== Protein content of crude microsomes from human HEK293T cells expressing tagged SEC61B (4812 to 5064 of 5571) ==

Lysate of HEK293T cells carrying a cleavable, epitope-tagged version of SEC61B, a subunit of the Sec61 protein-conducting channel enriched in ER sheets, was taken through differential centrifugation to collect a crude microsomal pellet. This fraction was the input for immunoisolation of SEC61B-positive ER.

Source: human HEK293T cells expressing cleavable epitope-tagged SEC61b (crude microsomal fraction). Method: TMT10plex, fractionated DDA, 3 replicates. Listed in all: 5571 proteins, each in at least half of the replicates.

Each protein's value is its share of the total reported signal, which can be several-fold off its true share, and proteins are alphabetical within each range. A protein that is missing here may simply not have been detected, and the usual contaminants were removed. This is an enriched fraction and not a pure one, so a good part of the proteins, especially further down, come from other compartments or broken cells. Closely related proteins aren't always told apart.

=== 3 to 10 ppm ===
* AACS, Acetoacetyl-CoA synthetase; usual location: cytoplasm and cytosol
* ABCB1, ATP-dependent translocase ABCB1; usual location: cell membrane and apical cell membrane
* ABHD10, Palmitoyl-protein thioesterase ABHD10, mitochondrial; usual location: mitochondrion
* ABL1, Tyrosine-protein kinase ABL1; usual location: cytoplasm and cytoskeleton
* ACADVL, Very long-chain specific acyl-CoA dehydrogenase, mitochondrial; usual location: mitochondrion
* ACSF3, Malonate--CoA ligase ACSF3, mitochondrial; usual location: mitochondrion
* ADISSP, Adipose-secreted signaling protein; usual location: secreted
* ADNP2, Activity-dependent neuroprotector homeobox protein 2; usual location: nucleus
* AGFG1, Arf-GAP domain and FG repeat-containing protein 1; usual location: nucleus and cytoplasmic vesicle
* AKT1, RAC-alpha serine/threonine-protein kinase; usual location: cytoplasm and nucleus
* AKT2, RAC-beta serine/threonine-protein kinase; usual location: cytoplasm and nucleus
* ALDH4A1, Delta-1-pyrroline-5-carboxylate dehydrogenase, mitochondrial; usual location: mitochondrion
* APOO, MICOS complex subunit MIC26; usual location: mitochondrion and secreted
* ARHGAP1, Rho GTPase-activating protein 1; usual location: cytoplasm
* ARHGEF28, Rho guanine nucleotide exchange factor 28; usual location: cytoplasm and cell membrane
* ARNT, Aryl hydrocarbon receptor nuclear translocator; usual location: nucleus
* ASL, Argininosuccinate lyase
* ATF1, Cyclic AMP-dependent transcription factor ATF-1; usual location: nucleus
* ATPAF1, ATP synthase mitochondrial F1 complex assembly factor 1; usual location: mitochondrion
* AZI2, 5-azacytidine-induced protein 2; usual location: cytoplasm
* B3GALT6, Beta-1,3-galactosyltransferase 6; usual location: Golgi
* BCAT2, Branched-chain-amino-acid aminotransferase, mitochondrial; usual location: mitochondrion
* BORCS6, BLOC-1-related complex subunit 6; usual location: lysosome
* C2CD3, C2 domain-containing protein 3; usual location: cytoplasm and cytoskeleton
* CC2D2A, Coiled-coil and C2 domain-containing protein 2A; usual location: cytoplasm and cytoskeleton
* CCDC102A, Coiled-coil domain-containing protein 102A
* CCDC50, Coiled-coil domain-containing protein 50; usual location: cytoplasm
* CCNB2, G2/mitotic-specific cyclin-B2
* CCNY, Cyclin-Y; usual location: cell membrane and nucleus
* CD9, CD9 antigen; usual location: cell membrane and membrane
* CDS2, Phosphatidate cytidylyltransferase 2; usual location: endoplasmic reticulum
* CFAP36, Cilia- and flagella-associated protein 36; usual location: nucleus and cytoplasm
* CHRAC1, Chromatin accessibility complex protein 1; usual location: nucleus
* CLK1, Dual specificity protein kinase CLK1; usual location: nucleus
* CLK3, Dual specificity protein kinase CLK3; usual location: nucleus and cytoplasm
* CLSTN3, Calsyntenin-3; usual location: postsynaptic cell membrane and endoplasmic reticulum
* CNOT8, CCR4-NOT transcription complex subunit 8; usual location: cytoplasm and nucleus
* COG2, Conserved oligomeric Golgi complex subunit 2; usual location: Golgi
* COG6, Conserved oligomeric Golgi complex subunit 6; usual location: Golgi
* COMMD5, COMM domain-containing protein 5; usual location: cytoplasm and nucleus
* CRLF3, Cytokine receptor-like factor 3; usual location: cytoplasm
* CTU2, Cytoplasmic tRNA 2-thiolation protein 2; usual location: cytoplasm
* CUTA, Protein CutA
* DBT, Lipoamide acyltransferase component of branched-chain alpha-keto acid dehydrogenase complex, mitochondrial; usual location: mitochondrion
* DCP1B, mRNA-decapping enzyme 1B; usual location: cytoplasm and nucleus
* DCPS, m7GpppX diphosphatase; usual location: cytoplasm and nucleus
* DDHD1, Phospholipase DDHD1; usual location: cytoplasm
* DDR2, Discoidin domain-containing receptor 2; usual location: cell membrane
* DEPDC1B, DEP domain-containing protein 1B
* DFFB, DNA fragmentation factor subunit beta; usual location: cytoplasm and nucleus
* DHX34, Probable ATP-dependent RNA helicase DHX34
* DISC1, Disrupted in schizophrenia 1 protein; usual location: cytoplasm and cytoskeleton
* DMAP1, DNA methyltransferase 1-associated protein 1; usual location: nucleus and cytoplasm
* DPY19L4, Probable C-mannosyltransferase DPY19L4; usual location: membrane
* DTNA, Dystrobrevin alpha; usual location: cytoplasm and synapse
* DYNC2I1, Cytoplasmic dynein 2 intermediate chain 1; usual location: cell projection and cilium
* E4F1, Transcription factor E4F1; usual location: nucleus and nucleoplasm
* ECT2, Protein ECT2; usual location: nucleus and cytoplasm
* EDF1, Endothelial differentiation-related factor 1; usual location: cytoplasm and nucleus
* EDRF1, Erythroid differentiation-related factor 1; usual location: nucleus
* EIF2AK4, eIF-2-alpha kinase GCN2; usual location: cytoplasm
* EML1, Echinoderm microtubule-associated protein-like 1; usual location: cytoplasm and perinuclear region
* ENOPH1, Enolase-phosphatase E1; usual location: cytoplasm and nucleus
* ERAP1, Endoplasmic reticulum aminopeptidase 1; usual location: endoplasmic reticulum
* EXO1, Exonuclease 1; usual location: nucleus
* FAM193A, Protein FAM193A
* FAM234A, Protein FAM234A; usual location: membrane
* FAM32A, Protein FAM32A; usual location: nucleus
* FARS2, Phenylalanine--tRNA ligase, mitochondrial; usual location: mitochondrion
* FASTKD5, FAST kinase domain-containing protein 5, mitochondrial; usual location: mitochondrion
* FEM1A, Protein fem-1 homolog A; usual location: mitochondrion and cytoplasm
* FER, Tyrosine-protein kinase Fer; usual location: cytoplasm and cytoskeleton
* FPGS, Folylpolyglutamate synthase, mitochondrial; usual location: mitochondrion and cytoplasm
* FPGT, Fucose-1-phosphate guanylyltransferase; usual location: cytoplasm
* FRRS1L, DOMON domain-containing protein FRRS1L; usual location: cell membrane and synapse
* GID8, Glucose-induced degradation protein 8 homolog; usual location: cytoplasm and nucleus
* GJA1, Gap junction alpha-1 protein; usual location: cell membrane and cell junction
* GLRX5, Glutaredoxin-related protein 5, mitochondrial; usual location: mitochondrion
* GPC4, Glypican-4; usual location: cell membrane and secreted
* GPKOW, G-patch domain and KOW motifs-containing protein; usual location: nucleus
* GPRASP2, G-protein coupled receptor-associated sorting protein 2
* GPS2, G protein pathway suppressor 2; usual location: nucleus and mitochondrion
* GPSM1, G-protein-signaling modulator 1; usual location: cytoplasm and cytosol
* GRAMD4, GRAM domain-containing protein 4; usual location: mitochondrion and endoplasmic reticulum
* GRK3, G protein-coupled receptor kinase 3; usual location: postsynapse and presynapse
* GSK3A, Glycogen synthase kinase-3 alpha
* GTF2E1, General transcription factor IIE subunit 1; usual location: nucleus
* GTF2H2, General transcription factor IIH subunit 2; usual location: nucleus
* HAUS3, HAUS augmin-like complex subunit 3; usual location: cytoplasm and cytoskeleton
* HELZ2, 3'-5' exoribonuclease HELZ2; usual location: cytoplasm
* HERPUD2, Homocysteine-responsive endoplasmic reticulum-resident ubiquitin-like domain member 2 protein; usual location: membrane
* HSDL1, Inactive hydroxysteroid dehydrogenase-like protein 1; usual location: mitochondrion
* IFT57, Intraflagellar transport protein 57 homolog; usual location: cell projection and cilium
* IL1RAP, Interleukin-1 receptor accessory protein; usual location: cell membrane and secreted
* IL27RA, Interleukin-27 receptor subunit alpha; usual location: membrane
* IMPACT, Protein IMPACT; usual location: cytoplasm
* IQCB1, IQ calmodulin-binding motif-containing protein 1; usual location: cytoplasm and cytoskeleton
* IRF3, Interferon regulatory factor 3; usual location: cytoplasm and nucleus
* JADE3, Protein Jade-3
* JARID2, Protein Jumonji; usual location: nucleus
* JMJD1C, Probable JmjC domain-containing histone demethylation protein 2C; usual location: nucleus
* KDM5B, Lysine-specific demethylase 5B; usual location: nucleus
* KIF22, Kinesin-like protein KIF22; usual location: nucleus and cytoplasm
* KIRREL1, Kin of IRRE-like protein 1; usual location: cell membrane
* KLHL18, Kelch-like protein 18
* KLHL20, Kelch-like protein 20; usual location: cytoplasm and perinuclear region
* KLHL36, Kelch-like protein 36
* KRIT1, Krev interaction trapped protein 1; usual location: cytoplasm and cytoskeleton
* L2HGDH, L-2-hydroxyglutarate dehydrogenase, mitochondrial; usual location: mitochondrion
* LCOR, Ligand-dependent corepressor; usual location: nucleus
* LDLR, Low-density lipoprotein receptor; usual location: cell membrane and membrane
* LRCH1, Leucine-rich repeat and calponin homology domain-containing protein 1; usual location: cytoplasm
* LRCH2, Leucine-rich repeat and calponin homology domain-containing protein 2
* LRIF1, Ligand-dependent nuclear receptor-interacting factor 1; usual location: chromosome and nucleus
* LRIG2, Leucine-rich repeats and immunoglobulin-like domains protein 2; usual location: cell membrane and cytoplasm
* LRP2, Low-density lipoprotein receptor-related protein 2; usual location: apical cell membrane and endosome lumen
* MAGEB2, Melanoma-associated antigen B2
* MAP2K6, Dual specificity mitogen-activated protein kinase kinase 6; usual location: nucleus and cytoplasm
* MAPK12, Mitogen-activated protein kinase 12; usual location: cytoplasm and nucleus
* MAPK8, Mitogen-activated protein kinase 8; usual location: cytoplasm and nucleus
* MARK1, Serine/threonine-protein kinase MARK1; usual location: cell membrane and cytoplasm
* MBLAC2, Acyl-coenzyme A thioesterase MBLAC2; usual location: endoplasmic reticulum and cell membrane
* MCRS1, Microspherule protein 1; usual location: nucleus and nucleolus
* MCU, Calcium uniporter protein, mitochondrial; usual location: mitochondrion
* ME1, NADP-dependent malic enzyme; usual location: cytoplasm
* MECP2, Methyl-CpG-binding protein 2; usual location: nucleus
* MED1, Mediator of RNA polymerase II transcription subunit 1; usual location: nucleus
* MED16, Mediator of RNA polymerase II transcription subunit 16; usual location: nucleus
* METTL1, tRNA (guanine-N(7)-)-methyltransferase; usual location: nucleus
* METTL8, tRNA N(3)-cytidine methyltransferase METTL8, mitochondrial; usual location: mitochondrion
* MFHAS1, Malignant fibrous histiocytoma-amplified sequence 1; usual location: cytoplasm
* MLLT10, Protein AF-10; usual location: nucleus
* MRPS17, Small ribosomal subunit protein uS17m; usual location: mitochondrion
* MRS2, Magnesium transporter MRS2 homolog, mitochondrial; usual location: mitochondrion
* MRTFB, Myocardin-related transcription factor B; usual location: nucleus
* MTHFS, 5-formyltetrahydrofolate cyclo-ligase; usual location: cytoplasm
* MUTYH, Adenine DNA glycosylase; usual location: nucleus and mitochondrion
* NDUFC2, NADH dehydrogenase [ubiquinone] 1 subunit C2; usual location: mitochondrion
* NELFB, Negative elongation factor B; usual location: nucleus
* NEU3, Sialidase-3; usual location: cell membrane and membrane
* NFAT5, Nuclear factor of activated T-cells 5; usual location: nucleus and cytoplasm
* NIBAN2, Protein Niban 2; usual location: cytoplasm and cytosol
* NPHP3, Nephrocystin-3; usual location: cell projection and cilium
* NQO2, Ribosyldihydronicotinamide dehydrogenase [quinone]; usual location: cytoplasm
* NRCAM, Neuronal cell adhesion molecule; usual location: cell membrane and cell projection
* NRDE2, Nuclear exosome regulator NRDE2; usual location: nucleus and nucleolus
* OTUD5, OTU domain-containing protein 5; usual location: nucleus
* PALM3, Paralemmin-3; usual location: cytoplasm and cell membrane
* PARVA, Alpha-parvin; usual location: cell junction and focal adhesion
* PCNP, PEST proteolytic signal-containing nuclear protein; usual location: nucleus
* PDCD5, Programmed cell death protein 5
* PDZRN3, E3 ubiquitin-protein ligase PDZRN3; usual location: synapse and cytoplasm
* PFDN4, Prefoldin subunit 4; usual location: nucleus and cytoplasm
* PFKFB2, 6-phosphofructo-2-kinase/fructose-2,6-bisphosphatase 2
* PFKFB3, 6-phosphofructo-2-kinase/fructose-2,6-bisphosphatase 3
* PIGG, GPI ethanolamine phosphate transferase 2, catalytic subunit; usual location: endoplasmic reticulum
* PIH1D1, PIH1 domain-containing protein 1; usual location: nucleus
* PJA2, E3 ubiquitin-protein ligase Praja-2; usual location: cytoplasm and cell membrane
* PLCH1, 1-phosphatidylinositol 4,5-bisphosphate phosphodiesterase eta-1; usual location: cytoplasm and membrane
* POGZ, Pogo transposable element with ZNF domain; usual location: nucleus and chromosome
* PRKAA2, 5'-AMP-activated protein kinase catalytic subunit alpha-2; usual location: cytoplasm and nucleus
* PRKD1, Serine/threonine-protein kinase D1; usual location: cytoplasm and cell membrane
* PRKD3, Serine/threonine-protein kinase D3; usual location: cytoplasm and membrane
* PRUNE1, Exopolyphosphatase PRUNE1; usual location: cytoplasm and nucleus
* PTGR2, Prostaglandin reductase 2; usual location: cytoplasm
* PTPMT1, Phosphatidylglycerophosphatase and protein-tyrosine phosphatase 1; usual location: mitochondrion
* PUSL1, tRNA pseudouridine synthase-like 1
* PYCR1, Pyrroline-5-carboxylate reductase 1, mitochondrial; usual location: mitochondrion
* QDPR, Dihydropteridine reductase
* RAB29, Ras-related protein Rab-7L1; usual location: cell membrane and cytoplasm
* RARS2, Probable arginine--tRNA ligase, mitochondrial; usual location: mitochondrion
* RASSF8, Ras association domain-containing protein 8
* RAVER1, Ribonucleoprotein PTB-binding 1; usual location: nucleus and cytoplasm
* RBBP9, Serine hydrolase RBBP9
* RBFA, Putative ribosome-binding factor A, mitochondrial; usual location: mitochondrion
* RBL1, Retinoblastoma-like protein 1; usual location: nucleus
* REEP3, Receptor expression-enhancing protein 3; usual location: endoplasmic reticulum
* RETREG2, Reticulophagy regulator 2; usual location: endoplasmic reticulum
* RNF123, E3 ubiquitin-protein ligase RNF123; usual location: cytoplasm
* RPA3, Replication protein A 14 kDa subunit; usual location: nucleus
* RSRC2, Arginine/serine-rich coiled-coil protein 2
* RTEL1, Regulator of telomere elongation helicase 1; usual location: nucleus
* SDCCAG8, Serologically defined colon cancer antigen 8; usual location: cytoplasm and cytoskeleton
* SEC24D, Protein transport protein Sec24D; usual location: cytoplasmic vesicle and copii-coated vesicle membrane
* SECISBP2, Selenocysteine insertion sequence-binding protein 2; usual location: nucleus and mitochondrion
* SENP7, Sentrin-specific protease 7; usual location: cytoplasm
* SHPRH, E3 ubiquitin-protein ligase SHPRH
* SIPA1L2, Signal-induced proliferation-associated 1-like protein 2
* SIPA1L3, Signal-induced proliferation-associated 1-like protein 3; usual location: apical cell membrane
* SKP2, S-phase kinase-associated protein 2; usual location: cytoplasm and nucleus
* SLAIN2, SLAIN motif-containing protein 2; usual location: cytoplasm and cytoskeleton
* SLC25A21, Mitochondrial 2-oxodicarboxylate carrier; usual location: mitochondrion
* SLC25A22, Mitochondrial glutamate carrier 1; usual location: mitochondrion
* SLC44A1, Choline transporter-like protein 1; usual location: cell membrane and mitochondrion
* SLC9B2, Sodium/hydrogen exchanger 9B2; usual location: cell membrane and mitochondrion
* SMIM26, Small integral membrane protein 26; usual location: mitochondrion
* SNAPC2, snRNA-activating protein complex subunit 2; usual location: nucleus
* SORBS1, Sorbin and SH3 domain-containing protein 1; usual location: cell junction and adherens junction
* SP1, Transcription factor Sp1; usual location: nucleus and cytoplasm
* SPARC, SPARC; usual location: secreted and extracellular space
* SPG11, Spatacsin; usual location: cytoplasm and cytosol
* SSH2, Protein phosphatase Slingshot homolog 2; usual location: cytoplasm and cytoskeleton
* ST7, Suppressor of tumorigenicity 7 protein; usual location: membrane
* STARD7, StAR-related lipid transfer protein 7, mitochondrial; usual location: mitochondrion
* STK11IP, Serine/threonine-protein kinase 11-interacting protein; usual location: cytoplasm
* STK25, Serine/threonine-protein kinase 25; usual location: cytoplasm and Golgi
* STX17, Syntaxin-17; usual location: endoplasmic reticulum and smooth endoplasmic reticulum membrane
* STX2, Syntaxin-2; usual location: membrane
* STX6, Syntaxin-6; usual location: Golgi and recycling endosome membrane
* SUOX, Sulfite oxidase, mitochondrial; usual location: mitochondrion
* SURF1, Surfeit locus protein 1; usual location: mitochondrion
* TAX1BP3, Tax1-binding protein 3; usual location: cytoplasm and nucleus
* TCF7L2, Transcription factor 7-like 2; usual location: nucleus and pml body
* THADA, tRNA (32-2'-O)-methyltransferase regulator THADA
* TIA1, Cytotoxic granule associated RNA binding protein TIA1; usual location: nucleus and cytoplasm
* TMA16, Translation machinery-associated protein 16; usual location: nucleus
* TMEM131, Transmembrane protein 131; usual location: membrane
* TMEM74B, Transmembrane protein 74B; usual location: membrane
* TNRC6A, Trinucleotide repeat-containing gene 6A protein; usual location: cytoplasm and p-body
* TOLLIP, Toll-interacting protein; usual location: cytoplasm and endosome
* TP53I11, Tumor protein p53-inducible protein 11; usual location: membrane
* TPST2, Protein-tyrosine sulfotransferase 2; usual location: Golgi
* TRIM37, E3 ubiquitin-protein ligase TRIM37; usual location: chromosome and cytoplasm
* TRIM4, E3 ubiquitin-protein ligase TRIM4; usual location: cytoplasm
* TRIM5, Tripartite motif-containing protein 5; usual location: cytoplasm and nucleus
* TRIOBP, TRIO and F-actin-binding protein; usual location: nucleus and cytoplasm
* TRIP4, Activating signal cointegrator 1; usual location: nucleus and cytoplasm
* TRMT11, tRNA (guanine(10)-N(2))-methyltransferase TRMT11; usual location: cytoplasm
* TRMT44, Probable tRNA (uracil-O(2)-)-methyltransferase; usual location: cytoplasm
* TRMT61B, tRNA (adenine(58)-N(1))-methyltransferase, mitochondrial; usual location: mitochondrion
* TRUB2, Pseudouridylate synthase TRUB2, mitochondrial; usual location: mitochondrion
* TTC7B, Tetratricopeptide repeat protein 7B; usual location: cytoplasm and cytosol
* UBE2J2, Ubiquitin-conjugating enzyme E2 J2; usual location: endoplasmic reticulum
* USP4, Ubiquitin carboxyl-terminal hydrolase 4; usual location: cytoplasm and nucleus
* USP6NL, USP6 N-terminal-like protein; usual location: Golgi and cytoplasmic vesicle
* VPS41, Vacuolar protein sorting-associated protein 41 homolog; usual location: endosome membrane and late endosome membrane
* WDR41, WD repeat-containing protein 41; usual location: cytoplasm
* WDR76, WD repeat-containing protein 76
* WNK2, Serine/threonine-protein kinase WNK2; usual location: cytoplasm and cell membrane
* ZBTB10, Zinc finger and BTB domain-containing protein 10; usual location: nucleus
* ZBTB33, Transcriptional regulator Kaiso; usual location: nucleus and cytoplasm
* ZBTB48, Zinc finger and BTB domain-containing protein 48; usual location: nucleus and chromosome
* ZBTB8OS, Protein archease
* ZC3HAV1L, Zinc finger CCCH-type antiviral protein 1-like
* ZGRF1, 5'-3' DNA helicase ZGRF1; usual location: nucleus
* ZNF142, Zinc finger protein 142; usual location: nucleus
* ZNF516, Zinc finger protein 516; usual location: nucleus
* ZNF592, Zinc finger protein 592; usual location: nucleus
* ZNF668, Zinc finger protein 668; usual location: nucleus
* ZNF687, Zinc finger protein 687; usual location: cytoplasm and nucleus
* ZUP1, Zinc finger-containing ubiquitin peptidase 1; usual location: cytoplasm and nucleus
* ZYG11B, Protein zyg-11 homolog B; usual location: cytoplasm
* ZZZ3, ZZ-type zinc finger-containing protein 3; usual location: nucleus